Smoc2 (SPARC-related modular calcium-binding protein 2) in Mus musculus [Q8CD91]

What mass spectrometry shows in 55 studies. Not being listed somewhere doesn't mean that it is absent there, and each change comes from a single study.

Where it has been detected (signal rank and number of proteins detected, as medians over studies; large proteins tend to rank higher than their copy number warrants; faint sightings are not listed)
  sciatic nerve [rank 1200 of 6400 (5 studies, 590 to 2000)]
  embryonic fibroblasts [rank 1900 of 7300 (6 studies, 1400 to 4500)]
  nucleus pulposus [rank 1600 of 4300 (1 study)]
  peripheral nerve [rank 1800 of 2900 (1 study)]
  thoracic aorta [rank 3000 of 7900 (1 study)]
  tenocytes [rank 2800 of 6200 (1 study)]
  skeletal muscle [rank 2300 of 3900 (4 studies, 1000 to 4300)]
  NCU10K cells [rank 2200 of 3600 (1 study)]
  gastrocnemius muscle [rank 2400 of 4100 (3 studies, 1500 to 3500)]
  Paneth cells (Mus musculus with Salmonella enterica) [rank 2600 of 4600 (1 study)]
  fibroblasts [rank 3500 of 7900 (1 study)]
  dorsal root ganglion [rank 3500 of 7900 (3 studies, 3400 to 3800)]
  quadriceps muscle [rank 2700 of 4700 (2 studies, 1900 to 3500)]
  muscle [rank 2300 of 3500 (1 study)]
  aorta [rank 2700 of 4600 (2 studies, 2400 to 3000)]
  Paneth cells [rank 2900 of 4600 (1 study)]
  diaphragm [rank 4100 of 6100 (1 study)]
  visceral adipose tissue [rank 4900 of 8700 (1 study)]
  spleen [rank 5100 of 8300 (5 studies, 2900 to 5600)]
  intestine [rank 5100 of 8000 (1 study)]
  subcutaneous adipose tissue [rank 5300 of 8700 (1 study)]
  brown adipose tissue [rank 5300 of 7900 (1 study)]
  mammary xenograft tumor (Homo sapiens with Mus musculus) [rank 5400 of 8100 (1 study)]
  ovary [rank 5400 of 7900 (1 study)]

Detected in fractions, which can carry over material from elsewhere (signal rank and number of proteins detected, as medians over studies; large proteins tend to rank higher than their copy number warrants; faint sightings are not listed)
  dermal fibroblasts, extracellular matrix [rank 38 of 250 (1 study)]

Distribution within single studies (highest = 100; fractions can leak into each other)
  sciatic nerve 100, dorsal root ganglion 10

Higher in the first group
  secreted proteins in concentrated culture supernatant of mouse 9091 pancreatic cancer cells; trametinib plus nintedanib (7 days) vs untreated: 5.1-fold (n=3)
  whole aorta of Srf-floxed mice treated with tamoxifen; angiotensin II infusion vs no angiotensin II, in control mice: 1.7-fold (n=6)
  C2C12 mouse myotubes; T-cadherin siRNA vs control siRNA: 3.1-fold (n=4)
  mouse C3H10T1/2 cells; Acly shRNA knockdown vs control: 5.3-fold (n=3)
  intestinal epithelial cells isolated from the colon of mice; wild-type Citrobacter rodentium infection vs uninfected: 1.7-fold (n=2)
  kidney of mice with hepatocyte-specific Uox deletion and control mice; liver-specific Uox knockout vs control: 2.5-fold (n=6)
  livers of adult female mice after 24 h fasting; hepatocyte Tsc1 knockout with RagA GTP vs wild type: 3.2-fold (n=4)
  sciatic nerve of C57BL/6J mice; 14-week-old vs 4-week-old females: 1.5-fold (n=3)
  back skin of adult mice; anti-IL-17RA antibody vs vehicle gel, both with imiquimod: 1.7-fold (n=6)
  spleen of C57BL/6J mice; 4 weeks vs 1 week of age: 1.8-fold (n=10)
  superior mesenteric artery of 14-week-old mice; smooth muscle-specific LRP1 knockout vs wild type: 7.6-fold (n=4)

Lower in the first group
  EpCAM+ colonic epithelial cells sorted from distal colon of C57BL/6 mice; C. rodentium-attached vs non-attached cells, wild-type infection at 6 dpi: 2-fold (n=3)
  gastrocnemius muscle of adult male mice; muscle-specific Taz knockout vs wild type, both on high-fat control diet: 1.6-fold (n=5)
  gastrocnemius muscle of adult male mice; muscle-specific Taz knockout vs wild type, both on high-fat diet with fish oil: 2.1-fold (n=4)
  mini-gut organoids grown from mouse Lgr5+ intestinal stem cells in Matrigel; differentiated enterocyte-like state (Wnt inhibition with IWP-2) vs crypt-like state (Wnt stimulation with CHIR99021): 2.7-fold (n=3)
  mini-gut organoids grown in Matrigel from mouse Lgr5+ intestinal stem cells; differentiated (Wnt inhibition, IWP-2) vs crypt-like (Wnt stimulation, CHIR99021): 2.5-fold (n=3)
  mouse oocytes and preimplantation embryos; late 2-cell embryo vs late 1-cell embryo: 2.8-fold (n=3)
  small intestinal crypts of young mice; dietary restriction vs ad libitum feeding: 2.5-fold (n=4)
  subcutaneous white adipose tissue of male C57BL/6J mice; cold (5 °C) vs thermoneutral (30 °C), 3 weeks: 1.7-fold (n=5)

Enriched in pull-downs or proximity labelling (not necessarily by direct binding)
  sciatic nerve axoplasm of mice, pulled down with biotinylated RNA; B2 SINE 5' fragment RNA pull-down vs biotin-only pull-down: 3.4-fold (n=3)
  sciatic nerve axoplasm of mice, pulled down with biotinylated RNA; B2 SINE 3' fragment RNA pull-down vs biotin-only pull-down: 2.5-fold (n=3)

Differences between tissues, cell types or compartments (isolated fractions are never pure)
  Mus musculus; dorsal spinal cord vs dorsal root ganglia: quantified only in DRG (n=6)
  Mus musculus nuclear extract; kidney vs liver, ZT4: quantified only in Kidney ZT4 (n=3)
  Mus musculus nuclear extract; kidney vs liver, ZT7: quantified only in Kidney ZT7 (n=3)
  Mus musculus nuclear extract; kidney vs liver, ZT10: quantified only in Kidney ZT10 (n=3)

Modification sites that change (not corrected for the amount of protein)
  S47 phosphorylation (Q8CD91): ULK1/ULK2 double knockout mouse embryonic fibroblasts; HBSS starvation (1 h) vs fed DMEM, in ULK1-re-expressing cells: 2.3-fold lower (n=5)